Phosphoglycerate kinase (pgk), Pseudomonas putida

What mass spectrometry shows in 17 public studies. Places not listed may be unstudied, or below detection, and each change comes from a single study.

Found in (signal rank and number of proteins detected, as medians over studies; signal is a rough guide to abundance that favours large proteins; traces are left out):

- cultured cells  rank 220 of 2000 (16 studies, middle half 190 to 260)

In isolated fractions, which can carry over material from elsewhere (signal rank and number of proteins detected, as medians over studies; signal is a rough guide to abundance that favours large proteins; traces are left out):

- cultured cells, culture medium  rank 99 of 470 (1 study)
- cultured cells, membranes  rank 350 of 2400 (1 study)

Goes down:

- Pseudomonas putida KT2440 wild-type strain cultures; acetate vs glucose as carbon source: 2.5× (n=3)